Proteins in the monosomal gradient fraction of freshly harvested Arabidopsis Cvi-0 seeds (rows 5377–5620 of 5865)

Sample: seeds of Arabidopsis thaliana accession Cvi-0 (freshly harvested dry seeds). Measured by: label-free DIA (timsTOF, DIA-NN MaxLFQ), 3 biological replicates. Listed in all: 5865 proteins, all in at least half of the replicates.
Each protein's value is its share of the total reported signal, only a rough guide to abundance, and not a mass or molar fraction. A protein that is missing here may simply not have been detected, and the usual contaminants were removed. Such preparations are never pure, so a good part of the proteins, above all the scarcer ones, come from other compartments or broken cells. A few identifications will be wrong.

  At2g37110 – At2g37110 [2.9 ppm]
  ROS1 – DNA glycosylase/AP lyase ROS1 [2.9 ppm, known location: nucleus and nucleolus]
  UTR3 – UDP-galactose/UDP-glucose transporter 3 [2.9 ppm, known location: endoplasmic reticulum and Golgi]
  At5g66330 – Leucine-rich repeat (LRR) family protein [2.9 ppm]
  MNC17.12 – AT5g59210/mnc17_100 [2.9 ppm]
  ISPG – 4-hydroxy-3-methylbut-2-en-1-yl diphosphate synthase (ferredoxin), chloroplastic [2.9 ppm, known location: plastid and chloroplast]
  ACA10 – Calcium-transporting ATPase 10, plasma membrane-type [2.9 ppm, known location: membrane]
  PBRP1 – Plant-specific TFIIB-related protein 1 [2.9 ppm, known location: plastid and chloroplast]
  AHASS2 – Acetolactate synthase small subunit 2, chloroplastic [2.9 ppm, known location: plastid and chloroplast]
  TOPP1/TOPP2/TOPP5 – Serine/threonine-protein phosphatase PP1 isozyme 1 [2.9 ppm, known location: nucleus and cytoplasm]
  DL3935W – Uveal autoantigen with coiled-coil/ankyrin [2.9 ppm]
  MTR4 – DExH-box ATP-dependent RNA helicase DExH9 [2.9 ppm, known location: nucleus and nucleolus]
  At1g73170 – P-loop containing nucleoside triphosphate hydrolases superfamily protein [2.9 ppm]
  AP22.32 – AAA-type ATPase family protein [2.9 ppm]
  TIM44-2 – Mitochondrial import inner membrane translocase subunit TIM44-2 [2.9 ppm, known location: mitochondrion]
  At4g04760 – Sugar transporter ERD6-like 15 [2.9 ppm, known location: membrane]
  At1g54680 – T22H22.11 protein [2.9 ppm]
  AT2 – Probable long-chain-alcohol O-fatty-acyltransferase 2 [2.9 ppm, known location: membrane]
  At2g32910 – DCD (Development and Cell Death) domain protein [2.9 ppm]
  PMP – AT3g24160/MUJ8_16 [2.9 ppm]
  EPSIN2 – Clathrin interactor EPSIN 2 [2.9 ppm, known location: Golgi and cytoplasmic vesicle]
  At4g30010 – AT4g30010/F6G3_40 [2.9 ppm]
  At3g09960/RLPH2 – Tyrosine-protein phosphatase At3g09960 [2.9 ppm, known location: cytoplasm and cytosol]
  RFS5 – Probable galactinol--sucrose galactosyltransferase 5 [2.9 ppm]
  PMAT2 – Phenolic glucoside malonyltransferase 2 [2.9 ppm]
  ALA1 – Phospholipid-transporting ATPase 1 [2.9 ppm, known location: endoplasmic reticulum and cell membrane]
  MTX1 – Mitochondrial outer membrane import complex protein METAXIN [2.8 ppm, known location: mitochondrion]
  At5g17010 – D-xylose-proton symporter-like 2 [2.8 ppm, known location: membrane]
  LA2 – La protein 2 [2.8 ppm, known location: nucleus and nucleoplasm]
  KAO1 – Ent-kaurenoic acid oxidase 1 [2.8 ppm, known location: endoplasmic reticulum]
  SUVH9 – Histone-lysine N-methyltransferase family member SUVH9 [2.8 ppm, known location: nucleus and chromosome]
  At4g22350 – Ubiquitin C-terminal hydrolases superfamily protein [2.8 ppm]
  SCYL2A – SCY1-like protein 2 A [2.8 ppm, known location: Golgi and prevacuolar compartment membrane]
  BOU – Mitochondrial carnitine/acylcarnitine carrier-like protein [2.8 ppm, known location: mitochondrion]
  MDN11.10 – 2-oxoglutarate (2OG) and Fe(II)-dependent oxygenase superfamily protein [2.8 ppm]
  COP1 – E3 ubiquitin-protein ligase COP1 [2.8 ppm, known location: nucleus and cytoplasm]
  PSI1 – Protein PSK SIMULATOR 1 [2.8 ppm, known location: nucleus]
  RWA2 – Protein REDUCED WALL ACETYLATION 2 [2.8 ppm, known location: Golgi and endoplasmic reticulum]
  EHD1 – EH domain-containing protein 1 [2.8 ppm, known location: endosome membrane and cell membrane]
  SWI3A – SWI/SNF complex subunit SWI3A [2.8 ppm, known location: nucleus]
  At2g35900 – Mal d 1-associated protein [2.8 ppm]
  UBP10 – Ubiquitin carboxyl-terminal hydrolase 10 [2.8 ppm]
  LAC5 – Laccase-5 [2.8 ppm, known location: secreted and extracellular space]
  EMB2788 – Ribosome 60S biogenesis amino-terminal protein [2.8 ppm]
  PGPP1 – Phosphatidylglycerophosphate phosphatase 1, chloroplastic/mitochondrial [2.8 ppm, known location: plastid and chloroplast]
  At5g56420 – F-box/FBD/LRR-repeat protein At5g56420 [2.8 ppm]
  At5g18470 – Curculin-like (Mannose-binding) lectin family protein [2.8 ppm]
  DEGP10 – Protease Do-like 10, mitochondrial [2.8 ppm, known location: mitochondrion]
  At5g05220 – AT5g05220/K18I23_2 [2.8 ppm]
  At4g11160 – Translation initiation factor IF-2, mitochondrial [2.8 ppm]
  HMA1 – Probable cadmium/zinc-transporting ATPase HMA1, chloroplastic [2.8 ppm, known location: plastid and chloroplast]
  CHIP – E3 ubiquitin-protein ligase CHIP [2.8 ppm]
  HEN1 – Small RNA 2'-O-methyltransferase [2.7 ppm, known location: nucleus]
  At5g14720 – Protein kinase superfamily protein [2.7 ppm]
  GRIP – Protein GRIP [2.7 ppm, known location: Golgi]
  At1g71180 – Probable 3-hydroxyisobutyrate dehydrogenase-like 3, mitochondrial [2.7 ppm, known location: mitochondrion]
  NCS6 – Cytoplasmic tRNA 2-thiolation protein 1 [2.7 ppm, known location: cytoplasm]
  At3g11800 – Expp1 protein [2.7 ppm]
  HUA1 – Zinc finger CCCH domain-containing protein 37 [2.7 ppm, known location: nucleus]
  At5g66470 – GTPase ERA-like, chloroplastic [2.7 ppm, known location: plastid and chloroplast]
  GPDHC1 – Glycerol-3-phosphate dehydrogenase [NAD(+)] GPDHC1, cytosolic [2.7 ppm, known location: cytoplasm and cytosol]
  EMB2421 – FAD/NAD(P)-binding oxidoreductase family protein [2.7 ppm]
  ATGLSA1 – DnaJ and Myb-like DNA-binding domain-containing protein [2.7 ppm]
  At3g06920 – Pentatricopeptide repeat-containing protein At3g06920 [2.7 ppm]
  MGL – Methionine gamma-lyase [2.7 ppm, known location: cytoplasm]
  At3g17340 – ARM repeat superfamily protein [2.7 ppm]
  OEP21A – Outer envelope pore protein 21A, chloroplastic [2.7 ppm, known location: plastid and etioplast membrane]
  TRM4A – S-adenosyl-L-methionine-dependent methyltransferases superfamily protein [2.7 ppm]
  At2g25355 – Ribosomal RNA-processing protein 40 [2.7 ppm]
  ECA4 – Calcium-transporting ATPase 4, endoplasmic reticulum-type [2.7 ppm, known location: membrane]
  PP16-1 – 16 kDa phloem protein 1 [2.7 ppm]
  EMB1923 – At4g28210 [2.7 ppm]
  At2g44870 – Expressed protein [2.7 ppm]
  F11F8_15 – FAD/NAD(P)-binding oxidoreductase family protein [2.7 ppm]
  F15N18_190 – At5g11600 [2.7 ppm]
  At1g11330 – G-type lectin S-receptor-like serine/threonine-protein kinase At1g11330 [2.7 ppm, known location: cell membrane]
  GMT1 – Glycosylinositol phosphorylceramide mannosyl transferase 1 [2.7 ppm, known location: Golgi]
  TMS – Transducin family protein / WD-40 repeat family protein [2.7 ppm]
  At2g29900 – Presenilin-like protein At2g29900 [2.7 ppm, known location: endoplasmic reticulum and Golgi]
  ALS – Acetolactate synthase, chloroplastic [2.7 ppm, known location: plastid and chloroplast]
  RAF1.2 – Rubisco accumulation factor 1.2, chloroplastic [2.7 ppm, known location: plastid and chloroplast]
  At3g60510 – 3-hydroxyisobutyryl-CoA hydrolase-like protein 1, mitochondrial [2.7 ppm, known location: mitochondrion]
  O3L3 – Protein OXIDATIVE STRESS 3 LIKE 3 [2.7 ppm, known location: nucleus]
  At5g10770 – Aspartyl protease family protein At5g10770 [2.6 ppm, known location: cell membrane]
  SEU – Transcriptional corepressor SEUSS [2.6 ppm, known location: nucleus and nucleoplasm]
  At5g45170 – At5g45170 [2.6 ppm]
  ABCA2 – ABC transporter A family member 2 [2.6 ppm, known location: membrane]
  At2g24330 – Uncharacterized protein At2g24330 [2.6 ppm]
  UBA2C – UBP1-associated protein 2C [2.6 ppm, known location: nucleus]
  TON2 – Probable serine/threonine-protein phosphatase 2A regulatory subunit B'' subunit TON2 [2.6 ppm, known location: cytoplasm and cytoskeleton]
  DL3140C – Pentatricopeptide repeat (PPR) superfamily protein [2.6 ppm]
  At3g25150 – Nuclear transport factor 2 (NTF2) family protein with RNA binding (RRM-RBD-RNP motifs) domain-containing protein [2.6 ppm]
  PSB33 – Rieske (2Fe-2S) domain-containing protein [2.6 ppm]
  ATG2 – Autophagy-related protein 2 [2.6 ppm, known location: preautophagosomal structure membrane and endoplasmic reticulum]
  MTERF8 – Transcription termination factor MTERF8, chloroplastic [2.6 ppm, known location: plastid and chloroplast]
  GSA2 – Glutamate-1-semialdehyde 2,1-aminomutase 2, chloroplastic [2.6 ppm, known location: plastid and chloroplast]
  FOLB1 – Dihydroneopterin aldolase 1 [2.6 ppm]
  At5g22100 – Probable RNA 3'-terminal phosphate cyclase-like protein [2.6 ppm, known location: nucleus and nucleolus]
  MSJ1.2 – Dbj|BAA96220.1 [2.6 ppm]
  DL4250W – At4g16450 [2.6 ppm]
  MWD22.17 – At5g51220 [2.6 ppm]
  SRG1 – Protein SRG1 [2.6 ppm]
  PUB43 – U-box domain-containing protein 43 [2.6 ppm]
  LIS – U4/U6 small nuclear ribonucleoprotein PRP4-like protein [2.6 ppm, known location: nucleus]
  At3g52920 – Transcriptional activator (DUF662) [2.6 ppm]
  VDAC4 – Mitochondrial outer membrane protein porin 4 [2.6 ppm, known location: cell membrane and mitochondrion]
  HMGA – HMG-Y-related protein A [2.6 ppm, known location: nucleus and nucleolus]
  SBT2.2 – Subtilisin-like protease SBT2.2 [2.6 ppm, known location: secreted]
  GATA – Glutamyl-tRNA(Gln) amidotransferase subunit A, chloroplastic/mitochondrial [2.6 ppm, known location: mitochondrion and plastid]
  At2g15860 – BAT2 domain protein [2.6 ppm]
  At1g02150 – Pentatricopeptide repeat-containing protein At1g02150 [2.6 ppm]
  At4g25870 – At4g25870 [2.6 ppm]
  CYP81D5 – Cytochrome P450, family 81, subfamily D, polypeptide 5 [2.5 ppm]
  At5g35170 – Adenylate kinase 5, chloroplastic [2.5 ppm, known location: plastid and chloroplast]
  LUG – Transcriptional corepressor LEUNIG [2.5 ppm, known location: nucleus]
  APC3 – Calcium-dependent mitochondrial ATP-magnesium/phosphate carrier protein 3 [2.5 ppm, known location: mitochondrion]
  PSF1 – Partner of SLD five 1 [2.5 ppm]
  SAC9 – Probable phosphoinositide phosphatase SAC9 [2.5 ppm]
  FIE – Polycomb group protein FERTILIZATION-INDEPENDENT ENDOSPERM [2.5 ppm, known location: nucleus]
  ATJ15 – Chaperone protein dnaJ 15 [2.5 ppm, known location: cytoplasm and cytoskeleton]
  At1g24267 – BZIP transcription factor, putative (DUF1664) [2.5 ppm]
  At4g04320 – Malonyl-CoA decarboxylase family protein [2.5 ppm]
  At3g44150 – Expp1 protein [2.5 ppm]
  HAG1 – Histone acetyltransferase GCN5 [2.5 ppm, known location: nucleus]
  At3g13410 – 2-C-methyl-D-erythritol 4-phosphate cytidylyltransferase [2.5 ppm]
  At1g14300 – Protein HGH1 homolog [2.5 ppm]
  At1g02270 – Uncharacterized calcium-binding protein At1g02270 [2.5 ppm, known location: membrane]
  F24G16.140 – Uncharacterized protein F24G16.140 [2.5 ppm]
  TIC100 – Protein TIC 100 [2.5 ppm, known location: plastid and chloroplast]
  CYS7 – Cysteine proteinase inhibitor 7 [2.5 ppm, known location: secreted]
  PNP1 – Polyribonucleotide nucleotidyltransferase 1, chloroplastic [2.5 ppm, known location: plastid and chloroplast]
  POB1 – BTB/POZ domain-containing protein POB1 [2.5 ppm]
  SR45 – Serine/arginine-rich splicing factor SR45 [2.5 ppm, known location: nucleus and nucleoplasm]
  TPR8 – Tetratricopeptide repeat (TPR)-like superfamily protein [2.5 ppm]
  VPS20.1 – Vacuolar protein sorting-associated protein 20 homolog 1 [2.5 ppm, known location: endosome]
  SNL4 – Paired amphipathic helix protein Sin3-like 4 [2.5 ppm, known location: nucleus]
  At4g34310 – Alpha/beta-Hydrolases superfamily protein [2.5 ppm]
  MTERF7 – Mitochondrial transcription termination factor family protein [2.5 ppm]
  DRMH1 – Dormancy-associated protein homolog 1 [2.5 ppm]
  AHP3 – Histidine-containing phosphotransfer protein 3 [2.5 ppm, known location: cytoplasm and cytosol]
  CBSCBSPB5/CBSCBSPB4 – CBS domain-containing protein CBSCBSPB5 [2.5 ppm, known location: membrane]
  BIO3-BIO1 – Bifunctional dethiobiotin synthetase/7,8-diamino-pelargonic acid aminotransferase, mitochondrial [2.5 ppm, known location: mitochondrion]
  U2AF35A – Splicing factor U2af small subunit A [2.5 ppm, known location: nucleus]
  At3g27220 – Kelch repeat-containing protein At3g27220 [2.5 ppm, known location: membrane]
  PHT4;4 – Ascorbate transporter, chloroplastic [2.5 ppm, known location: plastid and chloroplast]
  UBP9/UBP10 – Ubiquitin carboxyl-terminal hydrolase 9 [2.5 ppm]
  CB5-A – Cytochrome b5 isoform A [2.4 ppm, known location: plastid and chloroplast]
  AHA9 – ATPase 9, plasma membrane-type [2.4 ppm, known location: membrane]
  CBSDUF1 – DUF21 domain-containing protein At4g14240 [2.4 ppm, known location: membrane]
  CBSCBSPB3 – CBS domain-containing protein CBSCBSPB3 [2.4 ppm, known location: membrane]
  PDE194 – Methionyl-tRNA formyltransferase, mitochondrial [2.4 ppm]
  ABCG7 – ABC transporter G family member 7 [2.4 ppm, known location: membrane]
  At1g70160 – Zinc finger MYND domain protein [2.4 ppm]
  ERD3 – Probable methyltransferase PMT21 [2.4 ppm, known location: endoplasmic reticulum]
  At2g25830 – Probable transcriptional regulatory protein At2g25830 [2.4 ppm]
  FPS1 – Farnesyl pyrophosphate synthase 1, mitochondrial [2.4 ppm, known location: mitochondrion and cytoplasm]
  IQD2 – Protein IQ-DOMAIN 2 [2.4 ppm, known location: nucleus and cytoplasm]
  PHB6 – Prohibitin-6, mitochondrial [2.4 ppm, known location: mitochondrion]
  At4g18905 – Transducin/WD40 repeat-like superfamily protein [2.4 ppm]
  HDA6 – Histone deacetylase 6 [2.4 ppm, known location: nucleus and nucleolus]
  At3g16760 – At3g16760 [2.4 ppm]
  BSK7 – Serine/threonine-protein kinase BSK7 [2.4 ppm, known location: cell membrane]
  MVP1 – Inactive GDSL esterase/lipase-like protein 25 [2.4 ppm, known location: vacuole and endoplasmic reticulum]
  OM64 – Outer envelope protein 64, mitochondrial [2.4 ppm, known location: mitochondrion]
  FACT – Fatty alcohol:caffeoyl-CoA acyltransferase [2.4 ppm]
  At3g28790 – Transmembrane protein, putative (DUF1216) [2.4 ppm]
  NRPC7 – DNA-directed RNA polymerase subunit [2.4 ppm]
  At3g07255 – Ninja-family protein [2.4 ppm]
  REC3 – Protein REDUCED CHLOROPLAST COVERAGE 3 [2.4 ppm, known location: nucleus and cytoplasm]
  ATRM2 – Polynucleotidyl transferase, ribonuclease H-like superfamily protein [2.4 ppm]
  MQN23.20 – Transmembrane protein [2.4 ppm]
  At2g37470 – Histone H2B.4 [2.3 ppm, known location: nucleus and chromosome]
  REIL1 – Cytoplasmic 60S subunit biogenesis factor REI1 homolog 1 [2.3 ppm, known location: cytoplasm]
  At2g20830 – glutamate formimidoyltransferase [2.3 ppm]
  At3g25805 – Transmembrane protein [2.3 ppm]
  D6PKL1 – Serine/threonine-protein kinase D6PKL1 [2.3 ppm, known location: cell membrane]
  SCPL31 – Serine carboxypeptidase-like 31 [2.3 ppm, known location: secreted]
  ECI3 – Enoyl-CoA delta isomerase 3 [2.3 ppm, known location: cytoplasm and nucleus]
  MEFG2/MEFG1 – Elongation factor G-2, mitochondrial [2.3 ppm, known location: mitochondrion]
  IMPA3 – Importin subunit alpha-3 [2.3 ppm, known location: nucleus]
  At1g02890 – AAA-type ATPase family protein [2.3 ppm]
  ICMEL1 – Probable isoprenylcysteine alpha-carbonyl methylesterase ICMEL1 [2.3 ppm, known location: endoplasmic reticulum and Golgi]
  DNK – At1g72040 [2.3 ppm]
  CKA2 – Casein kinase II subunit alpha-2 [2.3 ppm, known location: nucleus and nucleolus]
  At4g37480 – Chaperone DnaJ-domain superfamily protein [2.3 ppm]
  HTD1 – Protein HEAT STRESS TOLERANT DWD 1 [2.3 ppm]
  At4g32560 – Paramyosin-like protein [2.3 ppm]
  At5g35200 – Putative clathrin assembly protein At5g35200 [2.3 ppm, known location: membrane and clathrin-coated pit]
  ZIP4 – Zinc transporter 4, chloroplastic [2.3 ppm, known location: plastid and chloroplast]
  ML5 – Protein MEI2-like 5 [2.3 ppm]
  At1g12330 – Cyclin-dependent kinase-like protein [2.3 ppm]
  EAF1B/EAF1A – Chromatin modification-related protein EAF1 B [2.3 ppm, known location: nucleus]
  At5g10800/RRC1 – Protein RRC1-like [2.3 ppm]
  HCF164 – Thioredoxin-like protein HCF164, chloroplastic [2.3 ppm, known location: plastid and chloroplast]
  WAV3 – E3 ubiquitin-protein ligase WAV3 [2.3 ppm]
  TCHQD – Glutathione S-transferase TCHQD [2.3 ppm, known location: cell membrane]
  At2g46260/POB1 – BTB/POZ domain-containing protein At2g46260 [2.3 ppm]
  MSSP1 – Monosaccharide-sensing protein 1 [2.3 ppm, known location: vacuole]
  DHFS – Dihydrofolate synthetase [2.3 ppm, known location: mitochondrion]
  A39 – Aspartic proteinase 39 [2.3 ppm, known location: cell membrane and cytoplasm]
  HBP5 – SOUL heme-binding family protein [2.3 ppm]
  NANA – Aspartic proteinase NANA, chloroplast [2.3 ppm, known location: plastid and chloroplast]
  At1g76020 – At1g76020 [2.3 ppm]
  LECRK71 – L-type lectin-domain containing receptor kinase VII.1 [2.3 ppm, known location: cell membrane]
  At4g08350 – Putative transcription elongation factor SPT5 homolog 1 [2.2 ppm, known location: nucleus]
  PDAT2 – Putative phospholipid:diacylglycerol acyltransferase 2 [2.2 ppm, known location: membrane]
  RAF1.1 – Rubisco accumulation factor 1.1, chloroplastic [2.2 ppm, known location: plastid and chloroplast]
  CAMTA3 – Calmodulin-binding transcription activator 3 [2.2 ppm, known location: nucleus]
  MLN1.18 – At5g44250 [2.2 ppm]
  KEA1 – K(+) efflux antiporter 1, chloroplastic [2.2 ppm, known location: plastid and chloroplast]
  BXL3 – Beta-D-xylosidase 3 [2.2 ppm, known location: secreted and extracellular space]
  INDH – Iron-sulfur protein required for NADH dehydrogenase, mitochondrial [2.2 ppm, known location: mitochondrion]
  4CLL4 – OPC-6:CoA ligase [2.2 ppm, known location: peroxisome]
  SNL6 – Paired amphipathic helix protein Sin3-like 6 [2.2 ppm, known location: nucleus]
  F3C22_60 – At3g52660 [2.2 ppm]
  CPI1 – Cycloeucalenol cycloisomerase [2.2 ppm, known location: membrane]
  ALDH2B7 – Aldehyde dehydrogenase family 2 member B7, mitochondrial [2.2 ppm, known location: mitochondrion]
  ARAC6 – Rac-like GTP-binding protein ARAC6 [2.2 ppm, known location: cytoplasm and membrane]
  XTH24 – Xyloglucan endotransglucosylase/hydrolase protein 24 [2.2 ppm, known location: secreted and cell wall]
  UNI – Disease resistance protein UNI [2.2 ppm]
  AHK3 – Histidine kinase 3 [2.2 ppm, known location: cell membrane and endoplasmic reticulum]
  At5g14910 – AT5g14910/F2G14_30 [2.2 ppm]
  F28J7.36 – F28J7.36 protein [2.2 ppm]
  CYP705A22 – Cytochrome P450 705A22 [2.2 ppm, known location: membrane]
  At2g39795 – Uncharacterized protein At2g39795, mitochondrial [2.2 ppm, known location: mitochondrion]
  At2g04865 – Protein MAIN-LIKE 2 [2.2 ppm, known location: nucleus]
  TRM4B – S-adenosyl-L-methionine-dependent methyltransferases superfamily protein [2.2 ppm]
  LCD – L-cysteine desulfhydrase [2.2 ppm]
  CNGC6/CNGC9 – Probable cyclic nucleotide-gated ion channel 6 [2.2 ppm, known location: cell membrane]
  LARP6A – La-related protein 6A [2.2 ppm, known location: nucleus]
  XLG3 – Extra-large guanine nucleotide-binding protein 3 [2.2 ppm, known location: nucleus]
  CBSCBSPB2 – CBS domain-containing protein CBSCBSPB2 [2.2 ppm, known location: membrane]
  SECA2 – Protein translocase subunit SECA2, chloroplastic [2.2 ppm, known location: plastid and chloroplast]
  At5g08650 – Translation factor GUF1 homolog, chloroplastic [2.2 ppm, known location: plastid and chloroplast]
  At1g01730 – T1N6.14 protein [2.1 ppm]
  SKIP5 – F-box protein SKIP5 [2.1 ppm]
  VAL1 – B3 domain-containing transcription repressor VAL1 [2.1 ppm, known location: nucleus]
  MQL5.19 – Alpha/beta-Hydrolases superfamily protein [2.1 ppm]
  At1g26520 – At1g26520 [2.1 ppm]
  BSH – Chromatin structure-remodeling complex protein BSH [2.1 ppm, known location: nucleus]
  MHK7.6 – At5g40830 [2.1 ppm]
  At3g01130 – ATP synthase E chain [2.1 ppm]
  MMI9.4 – Embryo-specific protein 3, (ATS3) [2.1 ppm]
  FHY3 – Protein FAR-RED ELONGATED HYPOCOTYL 3 [2.1 ppm, known location: nucleus]